## Clostridioides difficile CD630_19530 (Coenzyme F420:L-glutamate ligase-like domain-containing protein)

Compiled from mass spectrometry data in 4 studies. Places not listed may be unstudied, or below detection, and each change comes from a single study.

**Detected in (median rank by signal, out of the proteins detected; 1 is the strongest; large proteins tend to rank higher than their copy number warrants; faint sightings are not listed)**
cultured cells (Clostridioides difficile with Agathobacter rectalis) | rank 220 of 1700 (1 study)
cultured cells | rank 220 of 1600 (3 studies, 180 to 290)

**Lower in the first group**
spores of Clostridioides difficile 630 vs vegetative cells of Clostridioides difficile 630 grown in culture; spores vs vegetative cells: 2× (n=3)